# COLGALT2, Procollagen galactosyltransferase 2 in Homo sapiens

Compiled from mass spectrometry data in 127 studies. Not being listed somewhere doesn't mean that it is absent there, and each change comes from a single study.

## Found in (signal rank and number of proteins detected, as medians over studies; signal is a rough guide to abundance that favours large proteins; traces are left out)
* myotubes; no. 470 of 4800 (1 study)
* articular chondrocytes; no. 690 of 7200 (1 study)
* LPS141 cells; no. 1500 of 6600 (1 study)
* SU-DIPGXIII cells; no. 1000 of 2600 (1 study)
* anterior lens capsule; no. 1600 of 5500 (1 study)
* NCI-H2030 cells; no. 1700 of 6200 (1 study)
* OMM2.3 cells; no. 1300 of 3300 (1 study)
* iPSC-derived astrocytes (Homo sapiens with JC polyomavirus); no. 2100 of 7600 (1 study)
* cartilage chondrocytes; no. 1400 of 3100 (1 study)
* DAOY cells; no. 2400 of 7000 (1 study)
* cancer-associated fibroblasts; no. 2300 of 6400 (1 study)
* iPSC-derived astrocytes; no. 2400 of 6800 (4 studies, 1600 to 4000)
* iPSC-derived cardiac cells; no. 2400 of 6800 (1 study)
* diffuse intrinsic pontine glioma cells; no. 1800 of 3800 (1 study)
* MEL202 R625G-DEG cells; no. 2600 of 7900 (1 study)
* NCI-H1975 cells; no. 2600 of 7900 (1 study)
* intermediate monocytes; no. 1900 of 4100 (1 study)
* colorectal cancer organoids; no. 2400 of 6200 (1 study)
* SK-MEL-2 cells; no. 2500 of 6600 (1 study)
* melanoma cells; no. 2700 of 7400 (1 study)
* brain organoids (Homo sapiens with Oropouche virus); no. 2300 of 5200 (1 study)
* SW620 cells; no. 2600 of 6800 (3 studies, 2600 to 2700)
* neuroepithelial stem cells; no. 1800 of 3200 (1 study)
* pancreatic cancer cells; no. 2000 of 4000 (1 study)
* prostate cancer organoids; no. 2800 of 7100 (1 study)
* cortical organoids; no. 2300 of 4800 (1 study)
* IMR-90 cells; no. 2900 of 7500 (1 study)
* metastatic pancreatic ductal adenocarcinoma tumor; no. 2900 of 7000 (1 study)
* H460 cells; no. 2800 of 6500 (1 study)
* differentiated neurons; no. 2100 of 3200 (1 study)
* SK-N-SH cells (Homo sapiens with Severe acute respiratory syndrome coronavirus 2); no. 2500 of 4600 (1 study)
* K562 cells; no. 3100 of 7000 (13 studies, middle half 2700 to 3900)
* A375 cells; no. 3200 of 6800 (2 studies, 2000 to 4400)
* brain; no. 3100 of 6300 (1 study)
* SW480 cells; no. 3300 of 6800 (2 studies, 2600 to 4000)
* A2780 cells; no. 3500 of 7600 (2 studies, 2100 to 4900)
* Flp-In 293 cells; no. 3500 of 7700 (1 study)
* neural progenitor cells; no. 3600 of 7500 (2 studies, 2600 to 4500)
* prostate cancer cells; no. 3800 of 8400 (2 studies, 3600 to 4000)
* osteoblasts; no. 3700 of 7100 (1 study)
* LGG275 astrocytoma cells; no. 3200 of 5300 (1 study)
* endothelial colony forming cells; no. 4100 of 8300 (1 study)
* choroid plexus organoids; no. 3600 of 6300 (1 study)
* fibroblasts (Homo sapiens with Human betaherpesvirus 5); no. 3700 of 6900 (1 study)
* induced neurons; no. 3900 of 7600 (3 studies, 3000 to 5800)
* GSC456 glioblastoma stem cells; no. 4000 of 7000 (1 study)
* VL-17A cells; no. 3800 of 6100 (1 study)
* cancer cell lines; no. 4000 of 6900 (2 studies, 3600 to 4500)
* osteosarcoma cells; no. 4100 of 7100 (1 study)
* cardiac organoids; no. 4000 of 6600 (1 study)
* DKFZ-BT40 cells; no. 3700 of 5600 (1 study)
* iPSC-derived midbrain progenitor cells; no. 4100 of 6700 (1 study)
* enteroids; no. 4000 of 6300 (1 study)
* bone marrow mesenchymal stem cells; no. 4200 of 7100 (1 study)
* A673 cells; no. 4000 of 6300 (1 study)
* HFFF-TERT fibroblasts (Homo sapiens with Human betaherpesvirus 5); no. 4500 of 7800 (1 study)
* BLM cells; no. 4500 of 7700 (1 study)
* differentiated neural progenitor cells; no. 3900 of 5900 (1 study)
* iPSC-derived cardiomyocytes; no. 4800 of 8500 (2 studies, 3400 to 6200)
* fibroblasts; no. 4500 of 6800 (1 study)
* giant cell tumor of bone cells; no. 4600 of 7000 (1 study)
* glioblastoma cells; no. 4600 of 7200 (3 studies, 2700 to 5800)
* BT-549 cells; no. 4700 of 7500 (1 study)
* HEK293T cells; no. 4900 of 8000 (2 studies, 3500 to 6300)
* mobilized peripheral blood CD34+ cells; no. 5000 of 8300 (1 study)
* iPSC-derived retinal pigment epithelium; no. 4800 of 7600 (1 study)
* OPM-2 cells; no. 5000 of 8100 (1 study)
* iPSC-derived dopaminergic neurons; no. 5200 of 8800 (1 study)
* fibroblasts (Homo sapiens with human cytomegalovirus); no. 4500 of 6600 (1 study)
* LP-1 cells; no. 5100 of 8100 (1 study)
* MEG-01 cells; no. 4800 of 7400 (1 study)
* A431 cells; no. 5000 of 7900 (1 study)
* MDA-MB-231 cells; no. 5100 of 8200 (4 studies, 2800 to 6100)
* HepG2 cells; no. 5300 of 8200 (7 studies, 2200 to 5900)
* SH-SY5Y cells; no. 5600 of 8900 (2 studies, 4900 to 6300)
* HT-1080 cells; no. 5700 of 8200 (1 study)
* LS180 cells; no. 7200 of 11000 (1 study)

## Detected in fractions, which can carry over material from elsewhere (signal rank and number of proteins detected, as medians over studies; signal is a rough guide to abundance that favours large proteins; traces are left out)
* HEK293T cells, SEC61b-positive ER membrane vesicles; no. 460 of 1700 (1 study)
* IMR-90 cells, soluble fraction; no. 2100 of 7100 (1 study)

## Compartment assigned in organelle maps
* endoplasmic reticulum/sarcoplasmic reticulum; iPSC-CMs

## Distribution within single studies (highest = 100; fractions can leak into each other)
* thyroid cancer cells 100, central nervous system cancer cell lines 97, bone cancer cell lines 84, soft tissue cancer cell lines 66, down to haematopoietic and lymphoid cancer cell lines 26
* BT-549 cells 100, HCC1569 cells 99, HCC1937 cells 79, HCC70 cells 77, down to LCC2 cells 42
* TALL-104 cells 100, KARPAS-45 cells 25, 697 cells 20, Kasumi-10 cells 20, down to MHH-CALL-4 cells 9
* NCI-H1975 cells 100, K562 cells 98, NCI-H2030 cells 66, A431 cells 61, down to SK-MEL-147 cells 15
* K562 cells 100, MOLM-16 cells 44
* fractions of HEK293T cells: REEP5-positive ER membrane vesicles 100, microsomes 33, whole 21
* fractions of HEK293T cells: SEC61b-positive ER membrane vesicles 100, microsomes 20, whole 10

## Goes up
* day 25 vs day 0 of differentiation [human cerebral organoids derived from stem cells]: 2.5-fold (n=4)
* day 43 vs day 0 of differentiation [human cerebral organoids derived from stem cells]: 2.2-fold (n=4)
* cortical organoids (IDMA medium) vs undifferentiated iPSCs [10-week cortical organoids differentiated from human induced pluripotent stem cells vs human induced pluripotent stem cells (UCLiOO017-A-1 line)]: quantified only in IDMA organoid (n=3)
* FBL knockdown vs scrambled control, 48 h [cultured human cells]: 1.3-fold (n=3)
* FBL knockdown vs scrambled control, 96 h [cultured human cells]: 1.3-fold (n=3)
* STM METTL3 inhibitor vs DMSO [cultured human cells]: 1.5-fold (n=4)
* 90 days of differentiation vs undifferentiated stem cells [human neocortex-derived neuroepithelial stem cell cultures]: 2-fold (n=3)
* 120 days of differentiation vs undifferentiated stem cells [human neocortex-derived neuroepithelial stem cell cultures]: 1.8-fold (n=2)
* embryoid bodies vs iPSCs [embryoid bodies differentiated from human hi12 iPSCs vs human hi12 induced pluripotent stem cells]: 3.5-fold (n=3)
* embryoid body differentiation vs undifferentiated stem cells [embryoid bodies differentiated from human H9 embryonic stem cells vs human H9 embryonic stem cells]: 1.3-fold (n=3)
* doxycycline-induced AFG3L2 E408Q vs uninduced (DMSO) [human HEK cells with inducible His-tagged AFG3L2]: 1.7-fold (n=5)
* chronic heat stress 39 °C for 4 days vs 37 °C, wild type [human HEK293T cells]: 1.5-fold (n=3)
* JMJD5 knockout vs wild type [human HepG2 cells]: 1.6-fold (n=3)
* RSL3 vs vehicle (DMSO) [human HT-1080 fibrosarcoma cells]: 1.3-fold (n=3)
* day 1 vs day 0 of neuronal differentiation [H9 human embryonic stem cells differentiating into induced neurons by NGN2 induction]: 1.5-fold (n=2)
* day 2 vs day 0 of neuronal differentiation [H9 human embryonic stem cells differentiating into induced neurons by NGN2 induction]: 2.4-fold (n=2)
* day 4 vs day 0 of neuronal differentiation [H9 human embryonic stem cells differentiating into induced neurons by NGN2 induction]: 2.6-fold (n=2)
* day 6 vs day 0 of neuronal differentiation [H9 human embryonic stem cells differentiating into induced neurons by NGN2 induction]: 2.4-fold (n=2); this study has 4 more such comparisons
* ATG12 knockout vs wild type [human H9 embryonic stem cell-derived induced neurons at day 20 of differentiation]: 1.4-fold (n=4)
* day 7 of neuronal induction vs undifferentiated iPSCs [human iPSC-derived cells carrying doxycycline-inducible NGN2, cultured feeder-free]: quantified only in Day 7 neurons (n=3)
* day 14 of neuronal induction vs undifferentiated iPSCs [human iPSC-derived cells carrying doxycycline-inducible NGN2, cultured feeder-free]: quantified only in Day 14 neurons (n=3)
* day 60 vs day 5 of maturation, wild type [human iPSC-derived cardiomyocytes]: 6.1-fold (n=3)
* day 60 vs day 5 of maturation, cTnC D65A mutant [human iPSC-derived cardiomyocytes]: 6.5-fold (n=3)
* day 13 of differentiation vs day 0 iPSCs [human Ff-I01 iPSCs differentiated into hepatocyte-like cells in 2D culture]: 1.8-fold (n=3)
* PMA vs untreated, in SNORD91A-inactivated cells [human K562 cells with SNORD91A gene inactivated]: 1.5-fold (n=4)
* palbociclib (7 days) vs DMSO, in serum-containing medium [human MDA-MB-231 breast cancer cells]: 2.1-fold (n=2)
* palbociclib (7 days) vs DMSO, serum-free medium for the last 24 h [human MDA-MB-231 breast cancer cells]: 1.6-fold (n=3)
* RMC-7977 (168 h) vs DMSO [human PANC-1 pancreatic cancer cells]: 2.3-fold (n=3)
* signet ring carcinoma cells vs non-cancerous epithelial cells [laser-microdissected cells from formalin-fixed prostate tissue of a patient with signet ring cell carcinoma]: quantified only in signet ring cells (n=3)
* FB23-2 (8 µM, 24 h) vs DMSO [patient-derived SU-DIPGXIII diffuse midline glioma cells]: 1.9-fold (n=3)
* SW620 vs SW480 cells [human SW620 colorectal adenocarcinoma cells vs human SW480 colorectal adenocarcinoma cells]: 2.3-fold (n=3)
* MVA infection (12 h) vs mock-infected (12 h) [PMA-differentiated human THP-1 macrophages]: 1.3-fold (n=2)
* MVA infection with cytosine arabinoside (12 h) vs mock-infected (12 h) [PMA-differentiated human THP-1 macrophages]: 1.4-fold (n=2)
* reconditioning with whole blood vs decellularized [tissue-engineered human veins]: 1.3-fold (n=15)

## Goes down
* 3D culture vs 2D adherent culture, control shGFP cells [human A673 Ewing sarcoma cells]: 1.3-fold (n=3)
* SARS-CoV-2 infection (24 h) vs mock [human Calu-3 cells]: 1.8-fold (n=3)
* Inflachromene (5 days) vs untreated [proliferative early-passage human IMR90 lung fibroblasts]: 2.2-fold (n=3)
* serum starvation (0.01% FBS, 1 day) vs complete medium [proliferative early-passage human IMR90 lung fibroblasts]: 1.6-fold (n=3)
* basal-out suspension culture vs Matrigel culture, both in differentiation medium for 6 days [human jejunal enteroids derived from adult stem cells]: quantified only in Matrigel enteroids (n=4)
* apical-out suspension culture vs Matrigel culture, both in differentiation medium for 6 days [human jejunal enteroids derived from adult stem cells]: quantified only in Matrigel enteroids (n=4)
* chronic BRAF-inhibitor resistant vs parental, both DMSO-treated [human K029A melanoma cells]: 1.7-fold (n=3)
* CDS2 knockout vs control sgRNA [human K562 leukemia cells]: 1.7-fold (n=4)
* imatinib vs untreated in K562 [human K562 chronic myeloid leukemia cells and their imatinib-resistant derivative ImR]: 1.4-fold (n=4)
* STARD7 shRNA knockdown vs control shRNA [human MCF7 breast cancer cells]: 1.6-fold (n=3)
* wild-type FLI1 overexpression vs empty vector [human MEG-01 megakaryoblastic cells]: 1.9-fold (n=4)
* IGF1 supplementation vs none, day 5 of differentiation [primary human myotubes differentiated in culture from skeletal muscle myoblasts in serum-free medium]: 1.7-fold (n=4)
* day 10 vs day 1 of differentiation, with IGF1 [primary human myotubes differentiated in culture from skeletal muscle myoblasts in serum-free medium]: 1.6-fold (n=4)
* day 8 vs day 0 of neuronal induction, 2D culture [human ReNcell neural stem cells differentiated into neurons]: 1.6-fold (n=2)
* day 3 vs day 0 of neuronal induction, 3D culture [human ReNcell neural stem cells differentiated into neurons]: 1.7-fold (n=2)
* day 8 vs day 0 of neuronal induction, 3D culture [human ReNcell neural stem cells differentiated into neurons]: 1.4-fold (n=2)
* doxycycline-induced EWSR1-FLI1 knockdown vs untreated [human RH-1 Ewing sarcoma cells with doxycycline-inducible EWSR1-FLI1 shRNA]: 1.5-fold (n=3)
* TBXT-inhibiting DARPin D4 vs control DARPin E3_5, both with non-targeting sgRNA [human UM-Chor1 chordoma cells expressing Cas9]: 2.5-fold (n=3)
* TBXT-inhibiting DARPin D4 vs control DARPin E3_5, both with IGFBP3 knockout [human UM-Chor1 chordoma cells expressing Cas9]: 3-fold (n=3)
* aging vs control [human WI-38 fibroblast cells]: 2.1-fold

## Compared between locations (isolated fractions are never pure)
* microsomes vs cell lysate [human HEK293T cells expressing cleavable epitope-tagged REEP5]: 1.5-fold higher (n=3)
* microsomes vs cell lysate [human HEK293T cells expressing cleavable epitope-tagged SEC61b]: 1.9-fold higher (n=3)
* CD44-negative GLAST-negative oligodendrocyte-like cells vs CD44-positive GLAST-positive astrocyte-like cells [sorted cells of the IDH1-mutant astrocytoma-derived line LGG275 after growth factor withdrawal]: 2-fold higher (n=3)
* nucleus vs whole cell input [human neural stem cells]: 1.6-fold lower (n=4)